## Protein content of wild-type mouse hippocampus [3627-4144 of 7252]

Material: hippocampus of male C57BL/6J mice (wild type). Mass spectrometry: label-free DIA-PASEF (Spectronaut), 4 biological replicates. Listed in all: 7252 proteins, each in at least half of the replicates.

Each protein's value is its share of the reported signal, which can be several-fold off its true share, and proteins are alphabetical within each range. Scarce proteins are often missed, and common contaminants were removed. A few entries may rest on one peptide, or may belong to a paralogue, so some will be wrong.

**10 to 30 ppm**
- 2310061I04Rik Isoform of B8JJ69, MCG141136, isoform CRA_a
- 2810408A11Rik Isoform of Q6NSU2, RIKEN cDNA 2810408A11 gene
- Aarsd1 Alanyl-tRNA editing protein Aarsd1
- Abcf2 ATP-binding cassette sub-family F member 2
- Ache Acetylcholinesterase
- Adgra1 Adhesion G protein-coupled receptor A1
- Adrm1 Proteasomal ubiquitin receptor ADRM1
- Aftph Aftiphilin
- Ag2 Uncharacterized protein C11orf96 homolog
- Agap1 Arf-GAP with GTPase, ANK repeat and PH domain-containing protein 1
- Agl Amylo-1,6-glucosidase, 4-alpha-glucanotransferase
- Ago2 Protein argonaute-2
- Aifm3 Apoptosis-inducing factor 3
- Als2 Alsin
- Amer2 Isoform of Q8CCJ4, APC membrane recruitment protein 2
- Amer2 Isoform of Q8CCJ4, APC membrane recruitment protein 2
- Ampd3 AMP deaminase 3
- Amt Aminomethyltransferase, mitochondrial
- Anapc4 Anaphase-promoting complex subunit 4
- Angel2 Protein angel homolog 2
- Ankh Mineralization regulator ANKH
- Anpep Aminopeptidase N
- Aoc3 Amine oxidase [copper-containing] 3
- Apba2 Amyloid-beta A4 precursor protein-binding family A member 2
- Arfgef1 Brefeldin A-inhibited guanine nucleotide-exchange protein 1
- Arfgef2 Brefeldin A-inhibited guanine nucleotide-exchange protein 2
- Arhgap10 Rho GTPase-activating protein 10
- Arhgap12 Rho GTPase-activating protein 12
- Arhgap23 Rho GTPase-activating protein 23
- Arhgap26 Rho GTPase-activating protein 26
- Arhgdib Rho GDP-dissociation inhibitor 2
- Arhgef17 Rho guanine nucleotide exchange factor 17
- Arhgef18 Rho guanine nucleotide exchange factor 18
- Asap2 Arf-GAP with SH3 domain, ANK repeat and PH domain-containing protein 2
- Atp11c Phospholipid-transporting ATPase 11C
- Atp13a1 Endoplasmic reticulum transmembrane helix translocase
- Atp9b Probable phospholipid-transporting ATPase IIB
- Avl9 Late secretory pathway protein AVL9 homolog
- Babam1 BRISC and BRCA1-A complex member 1
- BC017158 Isoform of Q91W34, cDNA sequence BC017158
- Bet1 BET1 homolog
- Bltp3b Bridge-like lipid transfer protein family member 3B
- Bnip3 BCL2/adenovirus E1B 19 kDa protein-interacting protein 3
- Bnip3l BCL2/adenovirus E1B 19 kDa protein-interacting protein 3-like
- Borcs6 BLOC-1-related complex subunit 6
- Brox BRO1 domain-containing protein BROX
- Bzw2 eIF5-mimic protein 1
- C2cd5 Isoform of Q7TPS5, C2 domain-containing protein 5
- C3 Complement C3
- Cacna1b Isoform of O55017, Voltage-dependent N-type calcium channel subunit alpha
- Cacng2 Voltage-dependent calcium channel gamma-2 subunit
- Calcoco1 Calcium-binding and coiled-coil domain-containing protein 1
- Camlg Guided entry of tail-anchored proteins factor CAMLG
- Cars1 Cysteine--tRNA ligase, cytoplasmic
- Cars2 Probable cysteine--tRNA ligase, mitochondrial
- Casd1 N-acetylneuraminate (7)9-O-acetyltransferase
- Cbarp Voltage-dependent calcium channel beta subunit-associated regulatory protein
- Cbr4 3-oxoacyl-[acyl-carrier-protein] reductase
- Cbx1 Chromobox protein homolog 1
- Cc2d1a Coiled-coil and C2 domain-containing protein 1A
- Ccdc136 Coiled-coil domain-containing protein 136
- Ccdc43 Coiled-coil domain-containing protein 43
- Ccdc51 Mitochondrial potassium channel
- Ccdc9 Coiled-coil domain-containing protein 9
- Cd151 CD151 antigen
- Cd63 CD63 antigen
- Cdc37l1 Hsp90 co-chaperone Cdc37-like 1
- Cdk17 Cyclin-dependent kinase 17
- Celf3 CUGBP Elav-like family member 3
- Cep170b Centrosomal protein of 170 kDa protein B
- Cetn2 Centrin-2
- Chrm4 Muscarinic acetylcholine receptor M4
- Ciao1 Probable cytosolic iron-sulfur protein assembly protein CIAO1
- Cisd2 CDGSH iron-sulfur domain-containing protein 2
- Ckap4 Cytoskeleton-associated protein 4
- Cmc1 COX assembly mitochondrial protein homolog
- Cnot2 CCR4-NOT transcription complex subunit 2
- Cnot7 CCR4-NOT transcription complex subunit 7
- Coa7 Cytochrome c oxidase assembly factor 7
- Commd4 COMM domain-containing protein 4
- Coq3 Ubiquinone biosynthesis O-methyltransferase, mitochondrial
- Cox17 Cytochrome c oxidase copper chaperone
- Cox20 Cytochrome c oxidase assembly protein COX20, mitochondrial
- Cox7a1 Cytochrome c oxidase subunit 7A1, mitochondrial
- Cpq Carboxypeptidase Q
- Cpsf7 Cleavage and polyadenylation specificity factor subunit 7
- Crnkl1 Crooked neck-like protein 1
- Cryzl1 Quinone oxidoreductase-like protein 1
- Csk Tyrosine-protein kinase CSK
- Cspg4 Chondroitin sulfate proteoglycan 4
- Ctbs Di-N-acetylchitobiase
- Ctc1 CST complex subunit CTC1
- Ctnnbl1 Beta-catenin-like protein 1
- Ctsl Procathepsin L
- Cuedc1 CUE domain-containing protein 1
- Cyp2f2 Cytochrome P450 2F2
- Cyth3 Cytohesin-3
- Dcun1d2 DCN1-like protein 2
- Ddn Dendrin
- Ddx46 Probable ATP-dependent RNA helicase DDX46
- Dennd11 DENN domain-containing protein 11
- Dennd1a DENN domain-containing protein 1A
- Dgkd Diacylglycerol kinase delta
- Dhdh Trans-1,2-dihydrobenzene-1,2-diol dehydrogenase
- Dhx30 ATP-dependent RNA helicase DHX30
- Dip2c Isoform of E9PWR4, Dip2c protein
- Dmac2l ATP synthase subunit s, mitochondrial
- Dmwd Dystrophia myotonica WD repeat-containing protein
- Dmxl1 DmX-like protein 1
- Dnajc13 DnaJ heat shock protein family (Hsp40) member C13
- Dock7 Dedicator of cytokinesis protein 7
- Dpcd Protein DPCD
- Dus3l Isoform of Q91XI1, tRNA-dihydrouridine(47) synthase
- Dyrk1a Dual specificity tyrosine-phosphorylation-regulated kinase 1A
- Dyrk1b Dual specificity tyrosine-phosphorylation-regulated kinase 1B
- Ech1 Delta(3,5)-Delta(2,4)-dienoyl-CoA isomerase, mitochondrial
- Echdc2 Enoyl-CoA hydratase domain-containing protein 2, mitochondrial
- Edc3 Enhancer of mRNA-decapping protein 3
- Ehbp1 EH domain-binding protein 1
- Eif4e2 Isoform of Q8BMB3, Eukaryotic translation initiation factor 4E type 2
- Eif5 Eukaryotic translation initiation factor 5
- Eif5b Eukaryotic translation initiation factor 5B
- Elac1 Zinc phosphodiesterase ELAC protein 1
- Elmo1 Engulfment and cell motility protein 1
- Emc6 ER membrane protein complex subunit 6
- Enpep Glutamyl aminopeptidase
- Enpp4 Bis(5'-adenosyl)-triphosphatase enpp4
- Enpp5 Ectonucleotide pyrophosphatase/phosphodiesterase family member 5
- Ercc1 DNA excision repair protein ERCC-1
- Erlec1 Endoplasmic reticulum lectin 1
- Etl4 Isoform of A2AQ25, Enhancer trap locus 4
- Exoc6 Isoform of Q8R313, Exocyst complex component
- Exosc4 Exosome complex component RRP41
- Extl2 Exostosin-like 2
- F8a1 40-kDa huntingtin-associated protein
- Faim Fas apoptotic inhibitory molecule 1
- Fam131b Isoform of Q3TY60, Protein FAM131B
- Fam234b Protein FAM234B
- Fam8a1 Family with sequence similarity 8, member A1
- Fbxo3 F-box only protein 3
- Fbxw11 F-box/WD repeat-containing protein 11
- Fdps Farnesyl pyrophosphate synthase
- Fem1b Protein fem-1 homolog B
- Fhip2a FHF complex subunit HOOK interacting protein 2A
- Fhit Bis(5'-adenosyl)-triphosphatase
- Fibp Acidic fibroblast growth factor intracellular-binding protein
- Fkbp5 Peptidyl-prolyl cis-trans isomerase FKBP5
- Flywch1 FLYWCH-type zinc finger-containing protein 1
- Fn3k Fructosamine-3-kinase
- Fnta Protein farnesyltransferase/geranylgeranyltransferase type-1 subunit alpha
- Fntb Isoform of Q8K2I1, Protein farnesyltransferase subunit beta
- Fzd2 Frizzled-2
- Gab1 GRB2-associated-binding protein 1
- Gale UDP-glucose 4-epimerase
- Galk2 N-acetylgalactosamine kinase
- Gan Gigaxonin
- Gar1 H/ACA ribonucleoprotein complex subunit 1
- Gart Trifunctional purine biosynthetic protein adenosine-3
- Gatb Glutamyl-tRNA(Gln) amidotransferase subunit B, mitochondrial
- Gbf1 Golgi-specific brefeldin A-resistance guanine nucleotide exchange factor 1
- Gcn1 Stalled ribosome sensor GCN1
- Gfra1 GDNF family receptor alpha-1
- Ggact Gamma-glutamylaminecyclotransferase
- Gid4 Glucose-induced degradation protein 4 homolog
- Gigyf1 GRB10-interacting GYF protein 1
- Glb1 Beta-galactosidase
- Gls2 Glutaminase liver isoform, mitochondrial
- Glyr1 Isoform of Q922P9, Putative oxidoreductase GLYR1
- Gm21992 Isoform of Q8C2Q3, Predicted gene 21992
- Gmppa Mannose-1-phosphate guanylyltransferase regulatory subunit alpha
- Gna12 Guanine nucleotide-binding protein subunit alpha-12
- Gnal Guanine nucleotide-binding protein G(olf) subunit alpha
- Gng11 Guanine nucleotide-binding protein G(I)/G(S)/G(O) subunit gamma-11
- Gnpda2 Glucosamine-6-phosphate deaminase 2
- Gprin3 G protein-regulated inducer of neurite outgrowth 3
- Gpsm1 G-protein-signaling modulator 1
- Gramd4 GRAM domain-containing protein 4
- Grid1 Glutamate receptor ionotropic, delta-1
- Gskip GSK3B-interacting protein
- Gtf2a1 Transcription initiation factor IIA subunit 1
- Gtf2f2 General transcription factor IIF subunit 2
- H1fx H1 histone family, member X
- Hapln3 Hyaluronan and proteoglycan link protein 3
- Hdac4 Histone deacetylase 4
- Hdhd5 Haloacid dehalogenase-like hydrolase domain-containing 5
- Heatr5b HEAT repeat-containing protein 5B
- Hmga1 High mobility group protein HMG-I/HMG-Y
- Hook3 Protein Hook homolog 3
- Hs1bp3 HCLS1-binding protein 3
- Hspa1a Heat shock 70 kDa protein 1A
- Hspbp1 Hsp70-binding protein 1
- Htr1a 5-hydroxytryptamine receptor 1A
- Iba57 Iron-sulfur cluster assembly factor IBA57, mitochondrial
- Ica1l Islet cell autoantigen 1-like protein
- Ier3ip1 Immediate early response 3-interacting protein 1
- Ift46 Intraflagellar transport protein 46 homolog
- Iglon5 IgLON family member 5
- Ilk Scaffold protein ILK
- Impdh2 Inosine-5'-monophosphate dehydrogenase 2
- Inf2 Isoform of Q0GNC1, Inverted formin-2
- Inpp5k Inositol polyphosphate 5-phosphatase K
- Ipo11 Importin-11
- Iqgap1 Ras GTPase-activating-like protein IQGAP1
- Islr2 Immunoglobulin superfamily containing leucine-rich repeat protein 2
- Jph3 Junctophilin-3
- Kcnj13 Inward rectifier potassium channel 13
- Kcnn2 Small conductance calcium-activated potassium channel protein 2
- Kctd17 MCG13350, isoform CRA_b
- Kctd21 BTB/POZ domain-containing protein KCTD21
- Kdsr 3-ketodihydrosphingosine reductase
- Kif3b Kinesin-like protein KIF3B
- Kifap3 Kinesin-associated protein 3
- Lama2 Laminin subunit alpha-2
- Lama5 Laminin subunit alpha-5
- Lamc1 Isoform of P02468, Laminin subunit gamma-1
- Lamp1 Lysosome-associated membrane glycoprotein 1
- Lamtor1 Ragulator complex protein LAMTOR1
- Lamtor2 Ragulator complex protein LAMTOR2
- Lims1 LIM and senescent cell antigen-like-containing domain protein 1
- Lipa Lysosomal acid lipase/cholesteryl ester hydrolase
- Lmf1 Lipase maturation factor 1
- Lmtk3 Isoform of Q5XJV6, Serine/threonine-protein kinase LMTK3
- Lnpep Leucyl-cystinyl aminopeptidase
- Lrfn2 Leucine-rich repeat and fibronectin type-III domain-containing protein 2
- Lrrc73 Gm88 protein
- Lrrfip1 Isoform of Q3UZ39, Leucine-rich repeat flightless-interacting protein 1
- Lrrtm2 Leucine-rich repeat transmembrane neuronal protein 2
- Lsm7 U6 snRNA-associated Sm-like protein LSm7
- Luc7l Putative RNA-binding protein Luc7-like 1
- Magee1 Melanoma-associated antigen E1
- Magi1 Isoform of Q6RHR9, Membrane-associated guanylate kinase, WW and PDZ domain-containing protein 1
- Man1a1 Mannosyl-oligosaccharide 1,2-alpha-mannosidase IA
- Map2k5 Dual specificity mitogen-activated protein kinase kinase 5
- Map4k3 Mitogen-activated protein kinase kinase kinase kinase 3
- Mapk9 Mitogen-activated protein kinase 9
- Maz Isoform of P56671, Myc-associated zinc finger protein
- Mcat Malonyl-CoA-acyl carrier protein transacylase, mitochondrial
- Mcub Calcium uniporter regulatory subunit MCUb, mitochondrial
- Me2 NAD-dependent malic enzyme, mitochondrial
- Mertk Tyrosine-protein kinase Mer
- Mfsd10 Major facilitator superfamily domain-containing protein 10
- Mfsd6 Isoform of Q8CBH5, Major facilitator superfamily domain-containing protein 6
- Mia3 Transport and Golgi organization protein 1 homolog
- Mical3 [F-actin]-monooxygenase MICAL3
- Mief1 Mitochondrial dynamics protein MID51
- Miga1 Mitoguardin 1
- Mocs2 Molybdopterin synthase catalytic subunit
- Mocs3 Adenylyltransferase and sulfurtransferase MOCS3
- Morn4 MORN repeat-containing protein 4
- Mpdu1 Mannose-P-dolichol utilization defect 1 protein
- Mrpl21 Large ribosomal subunit protein bL21m
- Mrpl22 Large ribosomal subunit protein uL22m
- Mrpl23 Large ribosomal subunit protein uL23m
- Mrpl37 Large ribosomal subunit protein mL37
- Mrpl44 Large ribosomal subunit protein mL44
- Mrpl45 Large ribosomal subunit protein mL45
- Mrpl54 Large ribosomal subunit protein mL54
- Mrpl9 Large ribosomal subunit protein bL9m
- Mrps16 Small ribosomal subunit protein bS16m
- Mrps23 Small ribosomal subunit protein mS23
- Mrps24 Small ribosomal subunit protein uS3m
- Mrps27 Small ribosomal subunit protein mS27
- Mrps31 Small ribosomal subunit protein mS31
- Mrps5 Small ribosomal subunit protein uS5m
- mt-Nd2 NADH-ubiquinone oxidoreductase chain 2
- Mvb12b Multivesicular body subunit 12B
- Naa38 N-alpha-acetyltransferase 38, NatC auxiliary subunit
- Nap1l5 Nucleosome assembly protein 1-like 5
- Napepld N-acyl-phosphatidylethanolamine-hydrolyzing phospholipase D
- Nav1 Neuron navigator 1
- Ndufaf7 Protein arginine methyltransferase NDUFAF7, mitochondrial
- Nectin3 Nectin-3
- Nemf Ribosome quality control complex subunit NEMF
- Nf2 Merlin
- Nme3 Nucleoside diphosphate kinase 3
- Nmt2 Glycylpeptide N-tetradecanoyltransferase 2
- Nop10 H/ACA ribonucleoprotein complex subunit 3
- Nrp2 Neuropilin-2
- Ntng1 Netrin-G1
- Ntpcr Cancer-related nucleoside-triphosphatase homolog
- Nudt7 Peroxisomal coenzyme A diphosphatase NUDT7
- Nup107 Nuclear pore complex protein Nup107
- Nup35 Nucleoporin NUP35
- Nup43 Nucleoporin Nup43
- Nup62 Nuclear pore glycoprotein p62
- Nup88 Nuclear pore complex protein Nup88
- Nup93 Nuclear pore complex protein Nup93
- Nyap1 Neuronal tyrosine-phosphorylated phosphoinositide-3-kinase adapter 1
- Ogfrl1 Opioid growth factor receptor-like protein 1
- Osbpl6 Isoform of Q8BXR9, Oxysterol-binding protein
- Otulin Ubiquitin thioesterase otulin
- P2ry12 P2Y purinoceptor 12
- P33monox Putative monooxygenase p33MONOX
- P4htm Transmembrane prolyl 4-hydroxylase
- Pacsin3 Protein kinase C and casein kinase II substrate protein 3
- Pak4 Serine/threonine-protein kinase PAK 4
- Pak5 Serine/threonine-protein kinase PAK 5
- Palm3 Paralemmin-3
- Paqr4 Progestin and adipoQ receptor family member 4
- Pcdh10 Isoform of E9PXQ7, Protocadherin 10
- Pcdh17 Protocadherin 17
- Pcsk2 Neuroendocrine convertase 2
- Pcyt1b Choline-phosphate cytidylyltransferase B
- Pdlim5 PDZ and LIM domain protein 5
- Peg3 Paternally-expressed gene 3 protein
- Pelp1 Proline-, glutamic acid- and leucine-rich protein 1
- Pfdn2 Prefoldin subunit 2
- Pfkfb2 Isoform of P70265, 6-phosphofructo-2-kinase/fructose-2,6-bisphosphatase 2
- Phc3 Polyhomeotic-like protein 3
- Phf14 PHD finger protein 14
- Pi4k2a Phosphatidylinositol 4-kinase type 2-alpha
- Pik3ca Phosphatidylinositol 4,5-bisphosphate 3-kinase catalytic subunit alpha isoform
- Pik3r2 Phosphatidylinositol 3-kinase regulatory subunit beta
- Pitpnm2 Membrane-associated phosphatidylinositol transfer protein 2
- Pla2g6 85/88 kDa calcium-independent phospholipase A2
- Plaat3 Phospholipase A and acyltransferase 3
- Plcb3 1-phosphatidylinositol 4,5-bisphosphate phosphodiesterase beta-3
- Pld2 Phospholipase D2
- Plgrkt Plasminogen receptor (KT)
- Plpp1 Phospholipid phosphatase 1
- Plpp6 Polyisoprenoid diphosphate/phosphate phosphohydrolase PLPP6
- Plppr3 Phospholipid phosphatase-related protein type 3
- Pls1 Plastin-1
- Plscr3 Phospholipid scramblase 3
- Plxna3 Plexin-A3
- Pnpla8 Calcium-independent phospholipase A2-gamma
- Pnpt1 Polyribonucleotide nucleotidyltransferase 1, mitochondrial
- Polr2h DNA-directed RNA polymerases I, II, and III subunit RPABC3
- Pomp Proteasome maturation protein
- Porcn Protein-serine O-palmitoleoyltransferase porcupine
- Ppig Peptidyl-prolyl cis-trans isomerase G
- Ppox Protoporphyrinogen oxidase
- Ppp1r13b Apoptosis-stimulating of p53 protein 1
- Ppp1r21 Protein phosphatase 1 regulatory subunit 21
- Ppp1r8 Nuclear inhibitor of protein phosphatase 1
- Ppp2r2c Serine/threonine-protein phosphatase 2A 55 kDa regulatory subunit B gamma isoform
- Ppp6r1 Serine/threonine-protein phosphatase 6 regulatory subunit 1
- Ppt2 Lysosomal thioesterase PPT2
- Pptc7 Protein phosphatase PTC7 homolog
- Prkcd Protein kinase C delta type
- Prmt5 Isoform of Q8CIG8, Protein arginine N-methyltransferase 5
- Ptbp3 Polypyrimidine tract-binding protein 3
- Ptdss1 Phosphatidylserine synthase 1
- Ptpmt1 Phosphatidylglycerophosphatase and protein-tyrosine phosphatase 1
- Ptprj Receptor-type tyrosine-protein phosphatase eta
- Pum1 Pumilio homolog 1
- Q9CWU4 UPF0690 protein C1orf52 homolog
- Q9CYS6 Uncharacterized protein C2orf72 homolog
- Q9D9H8 Mitochondrial protein C2orf69 homolog
- Rab26 Ras-related protein Rab-26
- Ralyl RNA-binding Raly-like protein
- Ranbp2 E3 SUMO-protein ligase RanBP2
- Rangap1 Ran GTPase-activating protein 1
- Rbbp5 Retinoblastoma-binding protein 5
- Rbm25 RNA-binding protein 25
- Rcan2 Calcipressin-2
- Rcc1 Regulator of chromosome condensation
- Rcn1 Reticulocalbin-1
- Rela Transcription factor p65
- Rexo2 Oligoribonuclease, mitochondrial
- Rgs8 Regulator of G-protein signaling 8
- Rilpl1 RILP-like protein 1
- Rnf11 RING finger protein 11
- Rnf141 RING finger protein 141
- Rnf181 E3 ubiquitin-protein ligase RNF181
- Rnf214 RING finger protein 214
- Rnf34 E3 ubiquitin-protein ligase RNF34
- Rnf7 RING-box protein 2
- Rpl35a Large ribosomal subunit protein eL33
- Rps15 Small ribosomal subunit protein uS19
- Rps6ka2 Ribosomal protein S6 kinase alpha-2
- Rps6ka3 Ribosomal protein S6 kinase alpha-3
- Rras2 Ras-related protein R-Ras2
- Rrm2b Ribonucleoside-diphosphate reductase subunit M2 B
- Rtn4ip1 NAD(P)H oxidoreductase RTN4IP1, mitochondrial
- S100a6 Protein S100-A6
- Sacs Sacsin
- Samd14 Sterile alpha motif domain-containing protein 14
- Sars2 Serine--tRNA ligase, mitochondrial
- Scaf4 SR-related and CTD-associated factor 4
- Scaper Isoform of F8VQ70, S phase cyclin A-associated protein in the ER
- Scfd2 Sec1 family domain-containing protein 2
- Scg3 Secretogranin-3
- Scn1a Sodium channel protein type 1 subunit alpha
- Scrn2 Secernin-2
- Scyl2 SCY1-like protein 2
- Sec16a Protein transport protein Sec16A
- Sec61a1 Protein transport protein Sec61 subunit alpha isoform 1
- Sel1l Protein sel-1 homolog 1
- Selenof Selenoprotein F
- Senp7 Sentrin-specific protease 7
- Senp8 Sentrin-specific protease 8
- Sephs1 Selenide, water dikinase 1
- Serp2 Stress-associated endoplasmic reticulum protein 2
- Serpinb9 Leukocyte elastase inhibitor
- Serpinf2 Alpha-2-antiplasmin
- Serpinh1 Serpin H1
- Sgsm1 Isoform of Q8BPQ7, Small G protein signaling modulator 1
- Sh3kbp1 SH3 domain-containing kinase-binding protein 1
- Shtn1 Shootin-1
- Skic8 Superkiller complex protein 8
- Slc12a9 Solute carrier family 12 member 9
- Slc22a17 Isoform of Q9D9E0, Solute carrier family 22 member 17
- Slc25a14 Brain mitochondrial carrier protein 1
- Slc25a15 Mitochondrial ornithine transporter 1
- Slc26a6 Solute carrier family 26 member 6
- Slc27a2 Long-chain fatty acid transport protein 2
- Slc35b4 Nucleotide sugar transporter SLC35B4
- Slc39a14 Metal cation symporter ZIP14
- Slc43a2 Large neutral amino acids transporter small subunit 4
- Slc4a1 Band 3 anion transport protein
- Slc4a2 Anion exchange protein 2
- Slc9a6 Sodium/hydrogen exchanger 6
- Slitrk5 SLIT and NTRK-like protein 5
- Slmap Sarcolemmal membrane-associated protein
- Smarca2 SWI/SNF-related matrix-associated actin-dependent regulator of chromatin subfamily A member 2
- Smc1a Structural maintenance of chromosomes protein 1A
- Smc3 Structural maintenance of chromosomes protein 3
- Smpdl3a Cyclic GMP-AMP phosphodiesterase SMPDL3A
- Snapin SNARE-associated protein Snapin
- Snrpb2 U2 small nuclear ribonucleoprotein B''
- Sntb2 Beta-2-syntrophin
- Snw1 SNW domain-containing protein 1
- Snx17 Sorting nexin-17
- Snx30 Sorting nexin-30
- Son Isoform of Q9QX47, Protein SON
- Sorcs3 VPS10 domain-containing receptor SorCS3
- Sparc SPARC
- Spart Spartin
- Spire1 Protein spire homolog 1
- Spon1 Spondin-1
- Spryd7 SPRY domain-containing protein 7
- Srp68 Signal recognition particle subunit SRP68
- Ssbp1 Isoform of Q9CYR0, Single-stranded DNA binding protein 1
- Stambp STAM-binding protein
- Steap3 Metalloreductase STEAP3
- Stk38l Serine/threonine-protein kinase 38-like
- Stmn2 Stathmin-2
- Strada STE20-related kinase adapter protein alpha
- Strbp Spermatid perinuclear RNA-binding protein
- Stx8 Syntaxin-8
- Sult1a1 Sulfotransferase 1A1
- Sumo1 Small ubiquitin-related modifier 1
- Svop Synaptic vesicle 2-related protein
- Syap1 Synapse-associated protein 1
- Syt11 Synaptotagmin-11
- Syt13 Synaptotagmin-13
- Tacc1 Isoform of Q6Y685, Transforming acidic coiled-coil-containing protein 1
- Tapt1 Transmembrane anterior posterior transformation protein 1
- Tatdn1 Deoxyribonuclease TATDN1
- Tax1bp1 Tax1-binding protein 1 homolog
- Tbc1d15 TBC1 domain family member 15
- Tbck TBC domain-containing protein kinase-like protein
- Tcaf1 TRPM8 channel-associated factor 1
- Tecpr2 Tectonin beta-propeller repeat-containing 2
- Tenm2 Teneurin-2
- Tex264 Testis-expressed protein 264 homolog
- Tgs1 Trimethylguanosine synthase
- Thoc3 THO complex subunit 3
- Thtpa Thiamine-triphosphatase
- Tigar Fructose-2,6-bisphosphatase TIGAR
- Timm17a Mitochondrial import inner membrane translocase subunit Tim17-A
- Tlcd1 TLC domain-containing protein 1
- Tle5 TLE family member 5
- Tln1 Talin-1
- Tma7 Translation machinery-associated protein 7
- Tmcc1 Transmembrane and coiled-coil domains protein 1
- Tmed5 Transmembrane emp24 domain-containing protein 5
- Tmeff1 Tomoregulin-1
- Tmem63b Mechanosensitive cation channel TMEM63B
- Tmem68 DGAT1/2-independent enzyme synthesizing storage lipids
- Tmem94 Transmembrane protein 94
- Tmsb15b1 Thymosin beta
- Tnpo3 Transportin-3
- Top2b DNA topoisomerase 2-beta
- Tor1a Torsin-1A
- Tp53rkb EKC/KEOPS complex subunit Tp53rkb
- Tpd52l1 Isoform of O54818, Tpd52l1 protein
- Traf6 TNF receptor-associated factor 6
- Trappc14 Trafficking protein particle complex subunit 14
- Trappc2l Trafficking protein particle complex subunit 2-like protein
- Trappc5 Trafficking protein particle complex subunit 5
- Trappc8 Isoform of E9PWG2, Trafficking protein particle complex 8
- Trappc9 Trafficking protein particle complex subunit 9
- Trpv2 Transient receptor potential cation channel subfamily V member 2
- Tsen34 Isoform of Q8BMZ5, tRNA-splicing endonuclease subunit Sen34
- Tspan14 Tetraspanin-14
- Tstd3 Thiosulfate sulfurtransferase/rhodanese-like domain-containing protein 3
- Ttyh2 Protein tweety homolog 2
- Tusc3 Dolichyl-diphosphooligosaccharide--protein glycosyltransferase subunit TUSC3
- Txndc15 Thioredoxin domain-containing protein 15
- Txndc9 Thioredoxin domain-containing protein 9
- Ubqln4 Ubiquilin-4
- Ubtf Nucleolar transcription factor 1
- Ubxn7 Isoform of Q6P5G6, UBX domain-containing protein 7
- Uckl1 Uridine-cytidine kinase-like 1
- Ufsp2 Ufm1-specific protease 2
- Unc119b Protein unc-119 homolog B
- Uprt Uracil phosphoribosyltransferase homolog
- Usp32 Ubiquitin carboxyl-terminal hydrolase 32
- Vamp4 Vesicle-associated membrane protein 4
- Vasp Vasodilator-stimulated phosphoprotein
- Vps18 Vacuolar protein sorting-associated protein 18 homolog
- Vps39 Vam6/Vps39-like protein
- Vps8 Vacuolar protein sorting-associated protein 8 homolog
- Vps9d1 VPS9 domain-containing protein 1
- Washc1 WASH complex subunit 1
- Wdr81 WD repeat-containing protein 81
- Wdr91 WD repeat-containing protein 91
- Wrnip1 ATPase WRNIP1
- Yipf6 Protein YIPF6
- Zbtb7a Zinc finger and BTB domain-containing protein 7A
- Zbtb9 Zinc finger and BTB domain-containing protein 9
- Zdhhc5 Palmitoyltransferase ZDHHC5
- Zer1 Protein zer-1 homolog
- Zfand6 AN1-type zinc finger protein 6
- Zfp94 Zinc finger protein 94
- Zmpste24 CAAX prenyl protease 1 homolog